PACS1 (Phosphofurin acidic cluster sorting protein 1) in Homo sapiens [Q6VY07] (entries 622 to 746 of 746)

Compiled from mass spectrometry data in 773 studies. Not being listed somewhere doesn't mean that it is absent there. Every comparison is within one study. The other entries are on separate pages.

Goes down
EBV infection (14 days) vs uninfected [primary B cells isolated from human peripheral blood and cultured]: 3.2-fold (n=3)
EBV infection (28 days) vs uninfected [primary B cells isolated from human peripheral blood and cultured]: 2.9-fold (n=3)
adipogenic differentiation (14 days) vs undifferentiated [human bone marrow-derived mesenchymal stromal cells expanded in culture]: 3.3-fold (n=5)
3D culture vs 2D culture [human C3A hepatocellular carcinoma cells]: 1.6-fold (n=3)
rosiglitazone vs solvent control [adipocytes differentiated in culture from stromal vascular fraction cells of human subcutaneous adipose tissue]: 2.6-fold (n=7)
neoplastic parenchyma vs histologically healthy acinar parenchyma [microdissected parenchymal regions of pancreas from pancreatic ductal adenocarcinoma patients]: 1.8-fold (n=9)
miR-34a vs negative control siRNA [human HEK293T cells]: 1.4-fold (n=5)
abasic-modified miR-34a vs negative control siRNA [human HEK293T cells]: 1.4-fold (n=5)
HCMV infection (72 h) vs mock, in wild-type cells [human HFF-1 foreskin fibroblasts]: 1.8-fold (n=4)
HCMV infection (48 h) vs mock, in ZAP knockout cells [human HFF-1 foreskin fibroblasts]: 1.7-fold (n=4)
HCMV infection (72 h) vs mock, in ZAP knockout cells [human HFF-1 foreskin fibroblasts]: 1.9-fold (n=4)
narciclasine (24 h) vs DMSO [human HMC3 microglial cells]: 1.6-fold (n=3)
Torin2 (24 h) vs DMSO [human HMC3 microglial cells]: 2.2-fold (n=3)
iPSC 201B7 vs parental dermal fibroblasts [human induced pluripotent stem cells 201B7 vs human dermal fibroblasts HDF1388 in culture]: 4.2-fold (n=3)
day 1 vs day 0 of doxycycline-induced NGN3 differentiation [human NGN3-inducible iPSC-derived neurons (NGN3m line) differentiated in culture]: 1.6-fold (n=3)
chronic BRAF-inhibitor resistant vs parental, both DMSO-treated [human K029A melanoma cells]: 1.6-fold (n=3)
imatinib-resistant ImR vs parental K562, both drug-free [human K562 chronic myeloid leukemia cells and their imatinib-resistant derivative ImR]: 1.3-fold (n=4)
STARD7 shRNA knockdown vs control shRNA [human MCF7 breast cancer cells]: 2.6-fold (n=3)
JPH203 vs untreated [human MIA PaCa-2 pancreatic cancer cells]: 1.3-fold (n=3)
FT709 (10 µM, 24 h) vs DMSO [human MiaPaCa-2 pancreatic cancer cells]: 1.5-fold (n=6)
WEHI-092 (10 µM, 24 h) vs DMSO [human MiaPaCa-2 pancreatic cancer cells]: 1.8-fold (n=5)
CAF-induced MDSC vs immature dendritic cells [monocyte-derived myeloid cells from healthy human blood donors]: 1.6-fold (n=3)
signet ring carcinoma cells vs non-cancerous epithelial cells [laser-microdissected cells from formalin-fixed prostate tissue of a patient with signet ring cell carcinoma]: 1.8-fold (n=3)
differentiated vs undifferentiated, wild type [human SH-SY5Y neuroblastoma cells]: 2.2-fold (n=3)
10-fold excess cysteine vs complete medium (24 h) [human SKBR3 cells]: 1.6-fold (n=3)

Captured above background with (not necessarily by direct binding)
wild-type KRAS PhastID pull-down vs no-bait control [PhastID proximity-labeling streptavidin pull-downs from human A549 cells]: 18-fold (n=3)
KRAS G12C PhastID pull-down vs no-bait control [PhastID proximity-labeling streptavidin pull-downs from human A549 cells]: 14-fold (n=3)
KRAS G12D PhastID pull-down vs no-bait control [PhastID proximity-labeling streptavidin pull-downs from human A549 cells]: 12-fold (n=3)
KRAS G12V PhastID pull-down vs no-bait control [PhastID proximity-labeling streptavidin pull-downs from human A549 cells]: 3.3-fold (n=3)
CD9-TurboID vs cytosolic TurboID, 30 min biotin [streptavidin pull-downs of biotinylated proteins from CD9-knockout human A549 lung epithelial cells]: 2.4-fold (n=3)
CD9-TurboID vs cytosolic TurboID, 60 min biotin [streptavidin pull-downs of biotinylated proteins from CD9-knockout human A549 lung epithelial cells]: 3.3-fold (n=3)
TCL1A antibody pull-down vs IgG isotype control [immunoprecipitates from human chronic lymphocytic leukemia cells vs immunoprecipitates from human B-cell lysates]: quantified only in CLL TCL1A IP (n=3)
His-VAPA pull-down vs His-GFP alone [His-tag pull-downs from cultured human cells]: 2.1-fold (n=4)
anti-HUWE1 pull-down vs IgG control, in HUWE1-WT cells [immunoprecipitates from human HCT116 cells]: 2.6-fold (n=3)
EPHA2-BirA*-FLAG BioID vs YFP-BirA*-FLAG control [streptavidin pull-downs from human HEK293 T-REx cells expressing BirA*-FLAG fusions, induced with tetracycline and treated with biotin]: 8.3-fold (n=3)

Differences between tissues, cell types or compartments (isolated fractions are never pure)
cancer-associated fibroblasts vs cancer cell lines [Homo sapiens]: 2.2-fold higher (n=3)
nucleus vs cytosol, resting cells [Homo sapiens CD4+ T cells]: 3.4-fold lower (n=3)
membrane/organelle fraction vs cytosol, resting cells [Homo sapiens CD4+ T cells]: 2.3-fold lower (n=3)
isolated cerebral vessels vs bulk cortical tissue [cortical brain tissue of healthy adult humans]: 2.5-fold lower (n=4)
fibroblasts vs iPSCs [Homo sapiens]: 2.9-fold higher (n=3)
foreskin fibroblasts vs H9 embryonic stem cells [Homo sapiens]: 2.2-fold higher (n=3)
foreskin fibroblasts vs HS980 embryonic stem cells [Homo sapiens]: 2.2-fold higher (n=3)
hepatic stellate cells vs hepatocytes [Homo sapiens]: quantified only in Stellate cells (n=3)
HUVECs vs iPSCs [Homo sapiens]: 3.9-fold higher (n=3)
KURAMOCHI vs NIHOVCAR3 cells [Homo sapiens]: 1.8-fold higher (n=6)
monocytes vs CD8+ T cells [Homo sapiens]: 3.3-fold lower (n=4)
hSYN1::dTomato+ neurons vs SOX2::EGFP+ progenitors at day 40 [Homo sapiens]: 1.5-fold higher (n=3)
hSYN1::dTomato+ neurons vs SOX2::EGFP+ progenitors at day 60 [Homo sapiens]: 1.6-fold higher (n=3)
hSYN1::dTomato+ neurons vs SOX2::EGFP+ progenitors at day 90 [Homo sapiens]: 1.4-fold higher (n=3)
hSYN1::dTomato+ neurons vs SOX2::EGFP+ progenitors at day 120 [Homo sapiens]: 1.3-fold higher (n=3)
ductal organoids vs exocrine tissue [Homo sapiens]: 5.4-fold lower (n=2)
skull vs pelvis [Homo sapiens]: 1.6-fold lower (n=15)
extracellular vesicles vs whole cell lysate [Homo sapiens trophectoderm stem cells]: 2.5-fold higher (n=6)
white matter vs cortex in control brain [laser-microdissected formalin-fixed post-mortem human brain tissue]: 1.8-fold lower (n=3)

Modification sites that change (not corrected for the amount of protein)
S28 phosphorylation (Q6VY07): 10% serum (10 min) vs untreated [human HaCaT cells]: 13-fold lower (n=4)
S28 phosphorylation (Q6VY07): additional 10% serum (10 min) vs untreated [human SU-DHL-4 cells]: 9.1-fold lower (n=4)
S320 phosphorylation (Q6VY07): 30 min anti-IgM stimulation vs unstimulated, both with DMSO solvent [human BL-2 Burkitt lymphoma cells]: 2.2-fold higher (n=2)
S320 phosphorylation (Q6VY07): 10% serum (10 min) vs untreated [human BT-474 cells]: 2.8-fold higher (n=4)
S320 phosphorylation (Q6VY07): 10% serum (10 min) vs untreated [human cardiac myocytes (HCM) in culture]: 3.6-fold higher (n=4)
S320 phosphorylation (Q6VY07): 10% serum (10 min) vs untreated [human DLD-1 cells]: 16-fold higher (n=4)
S320 phosphorylation (Q6VY07): 10% serum (10 min) vs untreated [human HaCaT cells]: 35-fold higher (n=4)
S320 phosphorylation (Q6VY07): 10% serum (10 min) vs untreated [human HepG2 cells]: 5.8-fold higher (n=4)
S320 phosphorylation (Q6VY07): 10% serum (10 min) vs untreated [human MIA PaCa-2 cells]: 3.2-fold higher (n=4)
S320 phosphorylation (Q6VY07): 10% serum (10 min) vs untreated [human ML-1 cells]: 13-fold higher (n=4)
S355 phosphorylation (Q6VY07): 10% serum (10 min) vs untreated [human BT-474 cells]: 2.3-fold lower (n=4)
S355 phosphorylation (Q6VY07): 10% serum (10 min) vs untreated [human DLD-1 cells]: 2.1-fold lower (n=4)
S355 phosphorylation (Q6VY07): DYRK1B-SFB overexpression (doxycycline, 36 h) vs DYRK1B control line [human RPE1 epithelial cells]: 1.9-fold higher (n=2)
S379 phosphorylation (Q6VY07): 2 µM rosiglitazone vs solvent control [differentiated human SGBS adipocytes at day 12]: 7.4-fold lower (n=4)
S381 phosphorylation (Q6VY07): 2 µM rosiglitazone vs solvent control [differentiated human SGBS adipocytes at day 12]: 2.9-fold lower (n=4)
S411 phosphorylation (Q6VY07): 10% serum (10 min) vs untreated [human DLD-1 cells]: 2-fold lower (n=4)
S411 phosphorylation (Q6VY07): 10% serum (10 min) vs untreated [human HaCaT cells]: 2.1-fold lower (n=4)
S417 phosphorylation (Q6VY07): 10% serum (10 min) vs untreated [human cardiac myocytes (HCM) in culture]: 2.5-fold higher (n=4)
S423 phosphorylation (Q6VY07): 2 µM rosiglitazone vs solvent control [differentiated human SGBS adipocytes at day 12]: 2.2-fold lower (n=4)
S430 phosphorylation (Q6VY07): vvDD-IL2 vaccinia virus infection vs mock [human PANC-1 pancreatic carcinoma cells]: 1.4-fold lower (n=4)
S430 phosphorylation (Q6VY07): USP7 inhibitor (2 h) vs untreated [human retinal pigment epithelial cells]: 1.5-fold higher (n=3)
S430 phosphorylation (Q6VY07): USP7 inhibitor (4 h) vs untreated [human retinal pigment epithelial cells]: 1.7-fold higher (n=2)
S430 phosphorylation (Q6VY07): okadaic acid vs untreated [human retinal pigment epithelial cells]: 1.4-fold higher (n=3)
S430 phosphorylation (Q6VY07): LB-100 (4 µM, 12 h) vs untreated [human SW-480 colorectal adenocarcinoma cells]: 1.8-fold higher (n=4)
S493 and/or S495 phosphorylation (Q6VY07): 2 µM rosiglitazone vs solvent control [differentiated human SGBS adipocytes at day 12]: 3.8-fold lower (n=4)
S493 and/or S495 phosphorylation (Q6VY07): differentiated adipocytes (solvent) vs preadipocytes [differentiated human SGBS adipocytes at day 12 vs human SGBS preadipocytes]: 1.9-fold higher (n=4)
S495 phosphorylation (Q6VY07): hypoxia and glucose deprivation vs normoxia and glucose-replete [human 5637 bladder cancer cells]: 2-fold lower (n=3)
S495 phosphorylation (Q6VY07): 30 min anti-IgM stimulation vs unstimulated, both with DMSO solvent [human BL-2 Burkitt lymphoma cells]: 1.8-fold lower (n=2)
S495 phosphorylation (Q6VY07): orthochromatic stage vs polychromatophilic stage [FACS-sorted erythroid cells from in vitro differentiation of human CD34+ hematopoietic stem and progenitor cells]: 4.4-fold lower (n=4)
S495 phosphorylation (Q6VY07): MRTX1257 (24 h) vs DMSO [human NCI-H358 lung cancer cells]: 1.5-fold lower (n=4)
S495 phosphorylation (Q6VY07): MRTX1257 (72 h) vs DMSO [human NCI-H358 lung cancer cells]: 1.5-fold higher (n=4)
S495 phosphorylation (Q6VY07): 10% serum (10 min) vs untreated [human HaCaT cells]: 160-fold lower (n=4)
S495 phosphorylation (Q6VY07): MRTX1257 (24 h) vs DMSO [human MIA PaCa-2 pancreatic cancer cells]: 1.6-fold lower (n=4)
S495 phosphorylation (Q6VY07): 10% serum (10 min) vs untreated [human MIA PaCa-2 cells]: 51-fold lower (n=4)
S495 phosphorylation (Q6VY07): copanlisib plus subasumstat (24 h) vs vehicle control (24 h) [human pancreatic ductal adenocarcinoma cells]: 1.7-fold lower (n=3)
S495 phosphorylation (Q6VY07): DYRK1A(WT)-SFB overexpression vs parental [human RPE-1 retinal pigment epithelial cells]: 1.8-fold lower (n=4)
S495 phosphorylation (Q6VY07): kinase-dead DYRK1A(K188R)-SFB vs wild-type DYRK1A-SFB overexpression [human RPE-1 retinal pigment epithelial cells]: 2.1-fold higher (n=4)
S495 phosphorylation (Q6VY07): SCF (8 min) vs untreated [human skin-derived mast cells cultured from skin]: 3.2-fold lower (n=3)
S495 phosphorylation (Q6VY07): SCF (8 min) vs untreated [human skin-derived mast cells cultured from foreskin tissue]: 3.2-fold lower (n=3)
S519 phosphorylation (Q6VY07): USP7 inhibitor (2 h) vs untreated [human retinal pigment epithelial cells]: 2.1-fold higher (n=3)
S519 phosphorylation (Q6VY07): USP7 inhibitor (4 h) vs untreated [human retinal pigment epithelial cells]: 2.5-fold higher (n=2)
S519 phosphorylation (Q6VY07): okadaic acid vs untreated [human retinal pigment epithelial cells]: 1.6-fold higher (n=3)
S528 phosphorylation (Q6VY07): differentiated adipocytes (solvent) vs preadipocytes [differentiated human SGBS adipocytes at day 12 vs human SGBS preadipocytes]: 5.4-fold higher (n=4)
S529 phosphorylation (Q6VY07): 10% serum (10 min) vs untreated [human HaCaT cells]: 3.6-fold lower (n=4)
S529 phosphorylation (Q6VY07): 2 µM rosiglitazone vs solvent control [differentiated human SGBS adipocytes at day 12]: 3-fold lower (n=4)
S529 phosphorylation (Q6VY07): differentiated adipocytes (solvent) vs preadipocytes [differentiated human SGBS adipocytes at day 12 vs human SGBS preadipocytes]: 2.4-fold higher (n=4)
S529 phosphorylation (Q6VY07): hypoxia and glucose deprivation vs normoxia and glucose-replete [human T24 bladder cancer cells]: 4.1-fold lower (n=3)
S531 phosphorylation (Q6VY07): carboplatin vs untreated, control siRNA [human 59M ovarian cancer cells]: 18-fold higher (n=4)
S531 phosphorylation (Q6VY07): 2 µM rosiglitazone vs solvent control [differentiated human SGBS adipocytes at day 12]: 2.8-fold lower (n=4)
S534 phosphorylation (Q6VY07): hypoxia and glucose deprivation vs normoxia and glucose-replete [human 5637 bladder cancer cells]: 2.3-fold lower (n=3)
S534 phosphorylation (Q6VY07): HBSS starvation (1 h) vs fed DMEM [human A549 cells]: 1.8-fold higher (n=6)
S534 phosphorylation (Q6VY07): 10% serum (10 min) vs untreated [human HaCaT cells]: 66-fold lower (n=4)
S534 phosphorylation (Q6VY07): 500 nM HSND80 (24 h) vs DMSO [human MDA-MB-231 breast cancer cells]: 3.1-fold lower (n=4)
S534 phosphorylation (Q6VY07): USP7 inhibitor (4 h) vs untreated [human retinal pigment epithelial cells]: 1.4-fold lower (n=2)
S534 phosphorylation (Q6VY07): okadaic acid vs untreated [human retinal pigment epithelial cells]: 1.6-fold lower (n=3)
S534 phosphorylation (Q6VY07): 2 µM rosiglitazone vs solvent control [differentiated human SGBS adipocytes at day 12]: 2.5-fold lower (n=4)
S781 phosphorylation (Q6VY07): 10% serum (10 min) vs untreated [human cardiac myocytes (HCM) in culture]: 1.5-fold higher (n=4)
S781 phosphorylation (Q6VY07): 2 µM rosiglitazone vs solvent control [differentiated human SGBS adipocytes at day 12]: 2.3-fold lower (n=4)
T319 phosphorylation (Q6VY07): 10% serum (10 min) vs untreated [human ML-1 cells]: 3.3-fold higher (n=4)
T429 phosphorylation (Q6VY07): CRP-XL (10 µg/ml, 5 min) vs resting [washed blood platelets from healthy adult volunteers]: 2-fold higher (n=5)
T46 phosphorylation (Q6VY07): hypoxia and glucose deprivation vs normoxia and glucose-replete [human 5637 bladder cancer cells]: 2.8-fold lower (n=3)
T46 phosphorylation (Q6VY07): kinase-dead DYRK1A(K188R)-SFB vs wild-type DYRK1A-SFB overexpression [human RPE-1 retinal pigment epithelial cells]: 1.9-fold higher (n=4)
T504 phosphorylation (Q6VY07): 30 min anti-IgM stimulation vs unstimulated, both with DMSO solvent [human BL-2 Burkitt lymphoma cells]: 1.6-fold lower (n=2)
T504 phosphorylation (Q6VY07): CRP-XL (10 µg/ml, 5 min) vs resting [washed blood platelets from healthy adult volunteers]: 3.9-fold lower (n=5)
T504 phosphorylation (Q6VY07): 10% serum (10 min) vs untreated [human cardiac myocytes (HCM) in culture]: 2.4-fold lower (n=4)
T504 phosphorylation (Q6VY07): MRTX1257 (72 h) vs DMSO [human NCI-H358 lung cancer cells]: 1.9-fold higher (n=4)
T504 phosphorylation (Q6VY07): 10% serum (10 min) vs untreated [human HaCaT cells]: 10-fold lower (n=4)
T504 phosphorylation (Q6VY07): vvDD-IL2 vaccinia virus infection vs mock [human PANC-1 pancreatic carcinoma cells]: 1.7-fold lower (n=4)
T504 phosphorylation (Q6VY07): 2 µM rosiglitazone vs solvent control [differentiated human SGBS adipocytes at day 12]: 11-fold lower (n=4)
T504 phosphorylation (Q6VY07): differentiated adipocytes (solvent) vs preadipocytes [differentiated human SGBS adipocytes at day 12 vs human SGBS preadipocytes]: 22-fold higher (n=4)
Y251 phosphotyrosine (Q6VY07): ETC-159 (56 h) vs vehicle [orthotopic xenograft tumours of human HPAF-II pancreatic cancer cells in NSG mice]: quantified only in ETC-159 56 h (n=5)